**Proteins in small extracellular vesicles released by human T-47D breast cancer cells [1-345 of 691]**

Small extracellular vesicles were isolated with membrane affinity spin columns from the medium of human T-47D breast cancer cells after 24 hours of serum-free culture. Vesicles from cells primed months earlier with low-dose-rate gamma radiation (about 0.15–0.2 Gy delivered over one hour) are pooled here with those from unirradiated cells. Such priming permanently abolishes low-dose hyper-radiosensitivity, the unusually high killing of cells by very small radiation doses, through a mechanism that depends on TGF-β3. The vesicles were separated by gel electrophoresis, digested in-gel and analysed by LC-MS/MS.

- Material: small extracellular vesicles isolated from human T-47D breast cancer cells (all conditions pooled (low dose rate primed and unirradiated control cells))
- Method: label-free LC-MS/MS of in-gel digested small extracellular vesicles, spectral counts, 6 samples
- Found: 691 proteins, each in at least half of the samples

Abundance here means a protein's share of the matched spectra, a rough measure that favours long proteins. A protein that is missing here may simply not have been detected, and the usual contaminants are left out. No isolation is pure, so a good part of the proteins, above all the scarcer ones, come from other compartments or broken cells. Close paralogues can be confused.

symbol	accession	protein	share (%)	seen_in
AGRN	O00468	Agrin	7.3	6/6
COL12A1	Q99715	Collagen alpha-1(XII) chain	3.9	6/6
HSPG2	P98160	Basement membrane-specific heparan sulfate proteoglycan core protein	3.9	6/6
APP	P05067	Amyloid-beta precursor protein	3.1	6/6
LAMA5	O15230	Laminin subunit alpha-5	3	6/6
THBS1	P07996	Thrombospondin-1	2.7	6/6
VCP	P55072	Transitional endoplasmic reticulum ATPase	2.4	6/6
HSP90AA1	P07900	Heat shock protein HSP 90-alpha	1.8	6/6
TUBB	P07437	Tubulin beta chain	1.7	6/6
LAMC1	P11047	Laminin subunit gamma-1	1.3	6/6
P4HB	P07237	Protein disulfide-isomerase	1.2	6/6
HSP90AB1	P08238	Heat shock protein HSP 90-beta	1.1	6/6
LAMB2	P55268	Laminin subunit beta-2	1.1	6/6
HSPB1	P04792	Heat shock protein beta-1	1.1	6/6
LAMB1	P07942	Laminin subunit beta-1	1	6/6
TUBA1B	P68363	Tubulin alpha-1B chain	0.97	6/6
NPM1	P06748	Nucleophosmin	0.96	6/6
NAP1L1	P55209	Nucleosome assembly protein 1-like 1	0.92	6/6
PPIA	P62937	Peptidyl-prolyl cis-trans isomerase A	0.89	6/6
APLP2	Q06481	Amyloid beta precursor like protein 2	0.89	6/6
HSPA8	P11142	Heat shock cognate 71 kDa protein	0.73	6/6
NCL	P19338	Nucleolin	0.73	6/6
ACTG1	P63261	Actin, cytoplasmic 2	0.71	6/6
HSP90B1	P14625	Endoplasmin	0.7	6/6
HSPA5	P11021	Endoplasmic reticulum chaperone BiP	0.7	6/6
AHNAK	Q09666	Neuroblast differentiation-associated protein AHNAK	0.69	6/6
PDIA4	P13667	Protein disulfide-isomerase A4	0.68	6/6
G3BP1	Q13283	Ras GTPase-activating protein-binding protein 1	0.63	6/6
KRT8	P05787	Keratin, type II cytoskeletal 8	0.6	6/6
TINAGL1	Q9GZM7	Tubulointerstitial nephritis antigen-like	0.57	6/6
EEF1D	P29692	Elongation factor 1-delta	0.56	6/6
LTBP1	Q14766	Latent-transforming growth factor beta-binding protein 1	0.56	6/6
PRKCSH	P14314	Glucosidase 2 subunit beta	0.55	6/6
TUBB4B	P68371	Tubulin beta-4B chain	0.55	6/6
CALR	P27797	Calreticulin	0.51	6/6
NAP1L4	Q99733	Nucleosome assembly protein 1-like 4	0.49	6/6
PKM	P14618	Pyruvate kinase PKM	0.48	6/6
TNKS1BP1	Q9C0C2	182 kDa tankyrase-1-binding protein	0.47	6/6
HUWE1	Q7Z6Z7	E3 ubiquitin-protein ligase HUWE1	0.47	6/6
EEF1A1	P68104	Elongation factor 1-alpha 1	0.45	6/6
PPM1G	O15355	Protein phosphatase 1G	0.44	6/6
EEF2	P13639	Elongation factor 2	0.43	6/6
HNRNPC	P07910	Heterogeneous nuclear ribonucleoproteins C1/C2	0.43	6/6
DAG1	Q14118	Dystroglycan 1	0.42	6/6
STC2	O76061	Stanniocalcin-2	0.41	6/6
PTGES3	Q15185	Prostaglandin E synthase 3	0.41	6/6
HNRNPU	Q00839	Heterogeneous nuclear ribonucleoprotein U	0.4	6/6
PDIA3	P30101	Protein disulfide-isomerase A3	0.39	6/6
IGFBP2	P18065	Insulin-like growth factor-binding protein 2	0.39	6/6
H4C1	P62805	Histone H4	0.37	6/6
PCNA	P12004	Proliferating cell nuclear antigen	0.37	6/6
KRT19	P08727	Keratin, type I cytoskeletal 19	0.36	6/6
TAGLN2	P37802	Transgelin-2	0.36	6/6
CLU	P10909	Clusterin	0.35	6/6
NASP	P49321	Nuclear autoantigenic sperm protein	0.35	6/6
GPC1	P35052	Glypican-1	0.34	6/6
HMGB1	P09429	High mobility group protein B1	0.34	6/6
EIF3D	O15371	Eukaryotic translation initiation factor 3 subunit D	0.33	6/6
ANP32A	P39687	Acidic leucine-rich nuclear phosphoprotein 32 family member A	0.33	6/6
LGALS1	P09382	Galectin-1	0.33	6/6
MGP	P08493	Matrix Gla protein	0.32	6/6
MYH9	P35579	Myosin-9	0.31	6/6
VWA1	Q6PCB0	von Willebrand factor A domain-containing protein 1	0.29	6/6
TRIM28	Q13263	Transcription intermediary factor 1-beta	0.29	6/6
RPLP1	P05386	Large ribosomal subunit protein P1	0.28	6/6
MYL6	P60660	Myosin light polypeptide 6	0.28	6/6
COL5A1	P20908	Collagen alpha-1(V) chain	0.27	6/6
TPR	P12270	Nucleoprotein TPR	0.27	6/6
RPLP2	P05387	Large ribosomal subunit protein P2	0.27	6/6
SRRM2	Q9UQ35	Serine/arginine repetitive matrix protein 2	0.25	6/6
H2BC12/H2BC12L/H2BC5/…	O60814	Histone H2B type 1-K	0.25	6/6
CFL1	P23528	Cofilin-1	0.25	6/6
YWHAZ	P63104	14-3-3 protein zeta/delta	0.24	6/6
G3BP2	Q9UN86	Ras GTPase-activating protein-binding protein 2	0.24	6/6
SNRPD3	P62318	Small nuclear ribonucleoprotein Sm D3	0.24	6/6
AKT1S1	Q96B36	Proline-rich AKT1 substrate 1	0.23	6/6
RPS12	P25398	Small ribosomal subunit protein eS12	0.22	6/6
LGALS3BP	Q08380	Galectin-3-binding protein	0.22	6/6
ENO1	P06733	Alpha-enolase	0.22	6/6
EIF4G1	Q04637	Eukaryotic translation initiation factor 4 gamma 1	0.22	6/6
PSMD4	P55036	26S proteasome non-ATPase regulatory subunit 4	0.22	6/6
RPS5	P46782	Small ribosomal subunit protein uS7	0.22	6/6
NACA	E9PAV3	Nascent polypeptide-associated complex subunit alpha, muscle-specific form	0.21	6/6
SULF1	Q8IWU6	Extracellular sulfatase Sulf-1	0.21	6/6
H3C1	P68431	Histone H3.1	0.21	6/6
CLNS1A	P54105	Methylosome subunit pICln	0.21	6/6
CANX	P27824	Calnexin	0.2	6/6
MIF	P14174	Macrophage migration inhibitory factor	0.2	6/6
KAZALD1	Q96I82	Kazal-type serine protease inhibitor domain-containing protein 1	0.2	6/6
DCTN2	Q13561	Dynactin subunit 2	0.2	6/6
RPL4	P36578	Large ribosomal subunit protein uL4	0.2	6/6
HSPD1	P10809	60 kDa heat shock protein, mitochondrial	0.2	6/6
L1CAM	P32004	Neural cell adhesion molecule L1	0.2	6/6
THBS4	P35443	Thrombospondin-4	0.19	6/6
KRT18	P05783	Keratin, type I cytoskeletal 18	0.19	6/6
PACSIN2	Q9UNF0	Protein kinase C and casein kinase substrate in neurons protein 2	0.19	6/6
PRDX6	P30041	Peroxiredoxin-6	0.19	6/6
HNRNPK	P61978	Heterogeneous nuclear ribonucleoprotein K	0.19	6/6
PURB	Q96QR8	Transcriptional regulator protein Pur-beta	0.18	6/6
EIF5	P55010	Eukaryotic translation initiation factor 5	0.17	6/6
NPM3	O75607	Nucleoplasmin-3	0.17	6/6
RPL12	P30050	Large ribosomal subunit protein uL11	0.17	6/6
SAFB	Q15424	Scaffold attachment factor B1	0.17	6/6
EIF5B	O60841	Eukaryotic translation initiation factor 5B	0.17	6/6
UBE2O	Q9C0C9	(E3-independent) E2 ubiquitin-conjugating enzyme	0.17	6/6
EIF3J	O75822	Eukaryotic translation initiation factor 3 subunit J	0.17	6/6
EEF1B2	P24534	Elongation factor 1-beta	0.17	6/6
HNRNPUL2	Q1KMD3	Heterogeneous nuclear ribonucleoprotein U-like protein 2	0.17	6/6
RPL24	P83731	Large ribosomal subunit protein eL24	0.16	6/6
GTF2F1	P35269	General transcription factor IIF subunit 1	0.16	6/6
HNRNPA2B1	P22626	Heterogeneous nuclear ribonucleoproteins A2/B1	0.16	6/6
COL18A1	P39060	Collagen alpha-1(XVIII) chain	0.16	6/6
CRABP2	P29373	Cellular retinoic acid-binding protein 2	0.16	6/6
ZNRD2	O60232	Protein ZNRD2	0.16	6/6
PRDX1	Q06830	Peroxiredoxin-1	0.15	6/6
LTBP2	Q14767	Latent-transforming growth factor beta-binding protein 2	0.15	6/6
NOL3	O60936	Nucleolar protein 3	0.15	6/6
SMR3B	P02814	Submaxillary gland androgen-regulated protein 3B	0.15	6/6
CAPRIN1	Q14444	Caprin-1	0.15	6/6
STIP1	P31948	Stress-induced-phosphoprotein 1	0.15	6/6
TIMP1	P01033	Metalloproteinase inhibitor 1	0.14	6/6
GAPDH	P04406	Glyceraldehyde-3-phosphate dehydrogenase	0.14	6/6
IGSF8	Q969P0	Immunoglobulin superfamily member 8	0.14	6/6
SERPINH1	P50454	Serpin H1	0.14	6/6
OLFML3	Q9NRN5	Olfactomedin-like protein 3	0.14	6/6
PCBP1	Q15365	Poly(rC)-binding protein 1	0.14	6/6
FLNA	P21333	Filamin-A	0.14	6/6
PTMA	P06454	Prothymosin alpha	0.14	6/6
TCOF1	Q13428	Treacle protein	0.14	6/6
GOLM1	Q8NBJ4	Golgi membrane protein 1	0.14	6/6
WASHC2A	Q641Q2	WASH complex subunit 2A	0.14	6/6
NOLC1	Q14978	Nucleolar and coiled-body phosphoprotein 1	0.14	6/6
GTF2A1	P52655	Transcription initiation factor IIA subunit 1	0.13	6/6
TACSTD2	P09758	Tumor-associated calcium signal transducer 2	0.13	6/6
CDH1	P12830	Cadherin-1	0.13	6/6
YWHAE	P62258	14-3-3 protein epsilon	0.13	6/6
SF3B2	Q13435	Splicing factor 3B subunit 2	0.13	6/6
RPL5	P46777	Large ribosomal subunit protein uL18	0.13	6/6
CSNK2B	P67870	Casein kinase II subunit beta	0.13	6/6
SNCG	O76070	Gamma-synuclein	0.13	6/6
GANAB	Q14697	Neutral alpha-glucosidase AB	0.13	6/6
CTNNA1	P35221	Catenin alpha-1	0.13	6/6
RPL8	P62917	Large ribosomal subunit protein uL2	0.13	6/6
HSPA1A/HSPA1B	P0DMV8	Heat shock 70 kDa protein 1A	0.13	6/6
RPS8	P62241	Small ribosomal subunit protein eS8	0.13	6/6
FMOD	Q06828	Fibromodulin	0.13	6/6
TUBA1C	Q9BQE3	Tubulin alpha-1C chain	0.13	6/6
MFAP2	P55001	Microfibrillar-associated protein 2	0.13	6/6
TPD52L2	O43399	Tumor protein D54	0.13	6/6
RPL14	P50914	Large ribosomal subunit protein eL14	0.12	6/6
RPS19	P39019	Small ribosomal subunit protein eS19	0.12	6/6
SMC1A	Q14683	Structural maintenance of chromosomes protein 1A	0.12	6/6
SNRNP70	P08621	U1 small nuclear ribonucleoprotein 70 kDa	0.12	6/6
RAN	P62826	GTP-binding nuclear protein Ran	0.12	6/6
EEF1G	P26641	Elongation factor 1-gamma	0.12	6/6
RUVBL2	Q9Y230	RuvB-like 2	0.12	6/6
COPA	P53621	Coatomer subunit alpha	0.12	6/6
NHERF1	O14745	Na(+)/H(+) exchange regulatory cofactor NHE-RF1	0.12	6/6
PSMA6	P60900	Proteasome subunit alpha type-6	0.12	6/6
CRIP2	P52943	Cysteine-rich protein 2	0.12	6/6
CD44	P16070	CD44 antigen	0.12	6/6
HYOU1	Q9Y4L1	Hypoxia up-regulated protein 1	0.12	6/6
EFEMP1	Q12805	EGF-containing fibulin-like extracellular matrix protein 1	0.12	6/6
CD2BP2	O95400	CD2 antigen cytoplasmic tail-binding protein 2	0.12	6/6
AGR2	O95994	Anterior gradient protein 2 homolog	0.11	6/6
RPS6	P62753	Small ribosomal subunit protein eS6	0.11	6/6
GPHN	Q9NQX3	Gephyrin	0.11	6/6
RPL13	P26373	Large ribosomal subunit protein eL13	0.11	6/6
PACSIN1	Q9BY11	Protein kinase C and casein kinase substrate in neurons protein 1	0.11	6/6
PSMC3	P17980	26S proteasome regulatory subunit 6A	0.11	6/6
EIF3I	Q13347	Eukaryotic translation initiation factor 3 subunit I	0.11	6/6
H2AZ1/H2AZ2	P0C0S5	Histone H2A.Z	0.11	6/6
RPL6	Q02878	Large ribosomal subunit protein eL6	0.11	6/6
CST3	P01034	Cystatin-C	0.11	6/6
SOD3	P08294	Extracellular superoxide dismutase [Cu-Zn]	0.11	6/6
RPL23	P62829	Large ribosomal subunit protein uL14	0.11	6/6
EIF3C	Q99613	Eukaryotic translation initiation factor 3 subunit C	0.11	6/6
AMY1A	P04745	Alpha-amylase 1	0.11	6/6
LUM	P51884	Lumican	0.11	6/6
EIF3A	Q14152	Eukaryotic translation initiation factor 3 subunit A	0.11	6/6
PSMC2	P35998	26S proteasome regulatory subunit 7	0.11	6/6
RPS17	P08708	Small ribosomal subunit protein eS17	0.1	6/6
PCDH1	Q08174	Protocadherin-1	0.1	6/6
MEA1	Q16626	Male-enhanced antigen 1	0.1	6/6
ACTB	P60709	Actin, cytoplasmic 1	0.1	6/6
DCAF8	Q5TAQ9	DDB1- and CUL4-associated factor 8	0.1	6/6
MAPRE1	Q15691	Microtubule-associated protein RP/EB family member 1	0.1	6/6
PNN	Q9H307	Pinin	0.1	6/6
ADAM15	Q13444	Disintegrin and metalloproteinase domain-containing protein 15	0.1	6/6
RPSA	P08865	Small ribosomal subunit protein uS2	0.1	6/6
S100A11	P31949	Protein S100-A11	0.1	6/6
SET	Q01105	Protein SET	0.1	6/6
ST14	Q9Y5Y6	Suppressor of tumorigenicity 14 protein	0.099	6/6
PTGFRN	Q9P2B2	Prostaglandin F2 receptor negative regulator	0.098	6/6
NONO	Q15233	Non-POU domain-containing octamer-binding protein	0.096	6/6
ST13	P50502	Hsc70-interacting protein	0.096	6/6
RPL27	P61353	Large ribosomal subunit protein eL27	0.092	6/6
TXN	P10599	Thioredoxin	0.092	6/6
CAPZB	P47756	F-actin-capping protein subunit beta	0.092	6/6
DEK	P35659	Protein DEK	0.091	6/6
ARCN1	P48444	Coatomer subunit delta	0.091	6/6
BTF3L4	Q96K17	Transcription factor BTF3 homolog 4	0.091	6/6
SRP19	P09132	Signal recognition particle 19 kDa protein	0.091	6/6
HINT1	P49773	Adenosine 5'-monophosphoramidase HINT1	0.09	6/6
PSMA7	O14818	Proteasome subunit alpha type-7	0.09	6/6
LIN7C	Q9NUP9	Protein lin-7 homolog C	0.09	6/6
SDC4	P31431	Syndecan-4	0.089	6/6
EIF4A1	P60842	Eukaryotic initiation factor 4A-I	0.088	6/6
BANF1	O75531	Barrier-to-autointegration factor	0.088	6/6
CFDP1	Q9UEE9	Craniofacial development protein 1	0.088	6/6
CORO1B	Q9BR76	Coronin-1B	0.087	6/6
PSMA2	P25787	Proteasome subunit alpha type-2	0.087	6/6
ALDOA	P04075	Fructose-bisphosphate aldolase A	0.085	6/6
SNRPD2	P62316	Small nuclear ribonucleoprotein Sm D2	0.085	6/6
RPS18	P62269	Small ribosomal subunit protein uS13	0.084	6/6
CLSTN1	O94985	Calsyntenin-1	0.084	6/6
CTSD	P07339	Cathepsin D	0.083	6/6
TP53BP1	Q12888	TP53-binding protein 1	0.082	6/6
PSMC4	P43686	26S proteasome regulatory subunit 6B	0.082	6/6
KPNB1	Q14974	Importin subunit beta-1	0.08	6/6
POLE3	Q9NRF9	DNA polymerase epsilon subunit 3	0.08	6/6
TIMP2	P16035	Metalloproteinase inhibitor 2	0.08	6/6
RPS4X	P62701	Small ribosomal subunit protein eS4, X isoform	0.08	6/6
ACTC1/ACTA1	P68032	Actin, alpha cardiac muscle 1	0.08	6/6
RPS25	P62851	Small ribosomal subunit protein eS25	0.079	6/6
PFN1	P07737	Profilin-1	0.079	6/6
CBX3	Q13185	Chromobox protein homolog 3	0.079	6/6
SPAG9	O60271	C-Jun-amino-terminal kinase-interacting protein 4	0.079	6/6
CCT3	P49368	T-complex protein 1 subunit gamma	0.079	6/6
PGK1	P00558	Phosphoglycerate kinase 1	0.078	6/6
MATR3	P43243	Matrin-3	0.078	6/6
ACIN1	Q9UKV3	Apoptotic chromatin condensation inducer in the nucleus	0.077	6/6
ATG3	Q9NT62	Ubiquitin-like-conjugating enzyme ATG3	0.076	6/6
RPL19	P84098	Large ribosomal subunit protein eL19	0.076	6/6
ANP32B	Q92688	Acidic leucine-rich nuclear phosphoprotein 32 family member B	0.076	6/6
ANGPTL4	Q9BY76	Angiopoietin-related protein 4	0.076	6/6
CCT2	P78371	T-complex protein 1 subunit beta	0.076	6/6
BTF3	P20290	Transcription factor BTF3	0.075	6/6
YWHAG	P61981	14-3-3 protein gamma	0.075	6/6
DRAP1	Q14919	Dr1-associated corepressor	0.075	6/6
GALNT2	Q10471	Polypeptide N-acetylgalactosaminyltransferase 2	0.074	6/6
HNRNPA1	P09651	Heterogeneous nuclear ribonucleoprotein A1	0.074	6/6
ATP5F1B	P06576	ATP synthase F(1) complex subunit beta, mitochondrial	0.073	6/6
CCAR2	Q8N163	Cell cycle and apoptosis regulator protein 2	0.073	6/6
PTMS	P20962	Parathymosin	0.073	6/6
RPS7	P62081	Small ribosomal subunit protein eS7	0.072	6/6
HSPE1	P61604	10 kDa heat shock protein, mitochondrial	0.072	6/6
LRRFIP1	Q32MZ4	Leucine-rich repeat flightless-interacting protein 1	0.071	6/6
HDGF	P51858	Hepatoma-derived growth factor	0.071	6/6
UBA1	P22314	Ubiquitin-like modifier-activating enzyme 1	0.071	6/6
RAD21	O60216	Double-strand-break repair protein rad21 homolog	0.071	6/6
RPS3A	P61247	Small ribosomal subunit protein eS1	0.07	6/6
RNPS1	Q15287	RNA-binding protein with serine-rich domain 1	0.069	6/6
TGFB3	P10600	Transforming growth factor beta-3 proprotein	0.069	6/6
PDCD6IP	Q8WUM4	Programmed cell death 6-interacting protein	0.069	6/6
FASN	P49327	Fatty acid synthase	0.068	6/6
RPS23	P62266	Small ribosomal subunit protein uS12	0.068	6/6
RPL36	Q9Y3U8	Large ribosomal subunit protein eL36	0.068	6/6
COPG1	Q9Y678	Coatomer subunit gamma-1	0.068	6/6
PSMA1	P25786	Proteasome subunit alpha type-1	0.067	6/6
DMBT1	Q9UGM3	Scavenger receptor cysteine-rich domain-containing protein DMBT1	0.066	6/6
EPCAM	P16422	Epithelial cell adhesion molecule	0.066	6/6
CLEC11A	Q9Y240	C-type lectin domain family 11 member A	0.065	6/6
RPL11	P62913	Large ribosomal subunit protein uL5	0.065	6/6
SULF2	Q8IWU5	Extracellular sulfatase Sulf-2	0.065	6/6
PAF1	Q8N7H5	RNA polymerase II-associated factor 1 homolog	0.064	6/6
DCTN4	Q9UJW0	Dynactin subunit 4	0.064	6/6
YWHAQ	P27348	14-3-3 protein theta	0.064	6/6
ACTR1A	P61163	Alpha-centractin	0.063	6/6
CCT5	P48643	T-complex protein 1 subunit epsilon	0.063	6/6
RPS20	P60866	Small ribosomal subunit protein uS10	0.061	6/6
SRP14	P37108	Signal recognition particle 14 kDa protein	0.061	6/6
RPS21	P63220	Small ribosomal subunit protein eS21	0.06	6/6
TJP1	Q07157	Tight junction protein 1	0.06	6/6
PHF5A	Q7RTV0	PHD finger-like domain-containing protein 5A	0.06	6/6
MYL12B/MYL12A	O14950	Myosin regulatory light chain 12B	0.06	6/6
GSPT1	P15170	Eukaryotic peptide chain release factor GTP-binding subunit ERF3A	0.06	6/6
EIF5A/EIF5AL1	P63241	Eukaryotic translation initiation factor 5A-1	0.06	6/6
DDX39B	Q13838	Spliceosome RNA helicase DDX39B	0.06	6/6
POLR2F	P61218	DNA-directed RNA polymerases I, II, and III subunit RPABC2	0.06	6/6
IGFBP5	P24593	Insulin-like growth factor-binding protein 5	0.06	6/6
EEF1A2	Q05639	Elongation factor 1-alpha 2	0.06	6/6
RPL22	P35268	Large ribosomal subunit protein eL22	0.06	6/6
RPS15	P62841	Small ribosomal subunit protein uS19	0.06	5/6
RPL18	Q07020	Large ribosomal subunit protein eL18	0.059	6/6
PATL1	Q86TB9	Protein PAT1 homolog 1	0.059	6/6
TPI1	P60174	Triosephosphate isomerase	0.058	6/6
RPS14	P62263	Small ribosomal subunit protein uS11	0.057	6/6
RPL7A	P62424	Large ribosomal subunit protein eL8	0.057	6/6
PRKAR2A	P13861	cAMP-dependent protein kinase type II-alpha regulatory subunit	0.057	6/6
ARL3	P36405	ADP-ribosylation factor-like protein 3	0.057	6/6
GET3	O43681	ATPase GET3	0.056	6/6
TFRC	P02786	Transferrin receptor protein 1	0.056	6/6
ZRANB2	O95218	Zinc finger Ran-binding domain-containing protein 2	0.056	6/6
PSMC1	P62191	26S proteasome regulatory subunit 4	0.055	6/6
RPL10	P27635	Large ribosomal subunit protein uL16	0.055	6/6
ANXA2	P07355	Annexin A2	0.054	6/6
PWP1	Q13610	Periodic tryptophan protein 1 homolog	0.054	6/6
PGAM1	P18669	Phosphoglycerate mutase 1	0.054	6/6
LTBP3	Q9NS15	Latent-transforming growth factor beta-binding protein 3	0.054	5/6
RPS27A	P62979	Ubiquitin-ribosomal protein eS31 fusion protein	0.054	6/6
SART3	Q15020	Spliceosome associated factor 3, U4/U6 recycling protein	0.053	6/6
HNRNPD	Q14103	Heterogeneous nuclear ribonucleoprotein D0	0.053	6/6
ATIC	P31939	Bifunctional purine biosynthesis protein ATIC	0.053	6/6
RPS24	P62847	Small ribosomal subunit protein eS24	0.053	6/6
RPS3	P23396	Small ribosomal subunit protein uS3	0.052	5/6
PPP1R12A	O14974	Protein phosphatase 1 regulatory subunit 12A	0.052	6/6
DSTN	P60981	Destrin	0.052	6/6
CTNNB1	P35222	Catenin beta-1	0.052	6/6
CCDC6	Q16204	Coiled-coil domain-containing protein 6	0.052	6/6
BLOC1S3	Q6QNY0	Biogenesis of lysosome-related organelles complex 1 subunit 3	0.051	6/6
DBN1	Q16643	Drebrin	0.051	6/6
CDC37	Q16543	Hsp90 co-chaperone Cdc37	0.051	6/6
HSPB8	Q9UJY1	Heat shock protein beta-8	0.051	6/6
RANGAP1	P46060	Ran GTPase-activating protein 1	0.05	5/6
PACSIN3	Q9UKS6	Protein kinase C and casein kinase substrate in neurons protein 3	0.05	6/6
GNL1	P36915	Guanine nucleotide-binding protein-like 1	0.05	6/6
CCDC9	Q9Y3X0	Coiled-coil domain-containing protein 9	0.05	6/6
SLC3A2	P08195	Amino acid transporter heavy chain SLC3A2	0.05	6/6
DCTN1	Q14203	Dynactin subunit 1	0.049	5/6
HNRNPF	P52597	Heterogeneous nuclear ribonucleoprotein F	0.049	6/6
FBXO2	Q9UK22	F-box only protein 2	0.049	6/6
SSB	P05455	Lupus La protein	0.049	6/6
FKBP4	Q02790	Peptidyl-prolyl cis-trans isomerase FKBP4	0.049	6/6
H2AC4/H2AC11/H2AC7/…	P04908	Histone H2A type 1-B/E	0.049	6/6
ZC3H15	Q8WU90	Zinc finger CCCH domain-containing protein 15	0.048	6/6
PPP4R2	Q9NY27	Serine/threonine-protein phosphatase 4 regulatory subunit 2	0.048	6/6
PSMD2	Q13200	26S proteasome non-ATPase regulatory subunit 2	0.048	6/6
HTATSF1	O43719	17S U2 SnRNP complex component HTATSF1	0.048	6/6
RPS16	P62249	Small ribosomal subunit protein uS9	0.048	6/6
LMNA	P02545	Prelamin-A/C	0.048	6/6
CXCL12	P48061	Stromal cell-derived factor 1	0.048	6/6
CCT8	P50990	T-complex protein 1 subunit theta	0.048	6/6
VGF	O15240	Neurosecretory protein VGF	0.047	6/6
MFAP1	P55081	Microfibrillar-associated protein 1	0.047	6/6
DBNL	Q9UJU6	Drebrin-like protein	0.047	5/6
RPLP0	P05388	Large ribosomal subunit protein uL10	0.047	6/6
RABL6	Q3YEC7	Rab-like protein 6	0.047	6/6
EIF3G	O75821	Eukaryotic translation initiation factor 3 subunit G	0.047	6/6
U2AF2	P26368	Splicing factor U2AF 65 kDa subunit	0.046	6/6
IWS1	Q96ST2	Protein IWS1 homolog	0.046	6/6
SPINT1	O43278	Kunitz-type protease inhibitor 1	0.046	6/6
SFPQ	P23246	Splicing factor, proline- and glutamine-rich	0.046	6/6
GLG1	Q92896	Golgi apparatus protein 1	0.046	5/6
SF3A3	Q12874	Splicing factor 3A subunit 3	0.046	5/6

The most frequently detected proteins are large secreted basement-membrane and matrix components, including agrin, perlecan (HSPG2), laminin chains, collagen XII and thrombospondin-1. This points to co-isolation of secreted matrix with the vesicles, and spectral counting also favours large proteins. Values are each protein's share of all spectral counts, not absolute amounts. Latent-TGF-β-binding protein 1 (LTBP1), which holds TGF-β in its latent form, is among the abundant proteins, alongside chaperones, tubulins and the luminal epithelial keratin KRT8.